Homo sapiens derp12 (DERP12 (Dermal papilla derived protein 12)) [Q8TE01]

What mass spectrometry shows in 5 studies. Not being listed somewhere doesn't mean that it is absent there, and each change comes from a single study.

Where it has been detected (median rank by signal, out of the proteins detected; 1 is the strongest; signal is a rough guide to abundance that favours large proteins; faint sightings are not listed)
- coronary artery smooth muscle cells: rank 250 of 4000 (1 study)
- pancreatic ductal adenocarcinoma cells: rank 650 of 1400 (1 study)
- gingival fibroblasts (Homo sapiens with Human alphaherpesvirus 1): rank 3400 of 5200 (1 study)
- LM2 cells: rank 4200 of 7400 (1 study)

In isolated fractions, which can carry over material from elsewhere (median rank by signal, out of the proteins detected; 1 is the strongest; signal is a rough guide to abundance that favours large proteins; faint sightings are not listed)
- A549 cells, late endosomes (Homo sapiens with Influenza A virus): rank 2100 of 7200 (1 study)

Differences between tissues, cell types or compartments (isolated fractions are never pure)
- late vs early endosomes, infected without amphotericin B — Homo sapiens A549 cells — 1.6-fold higher (n=3)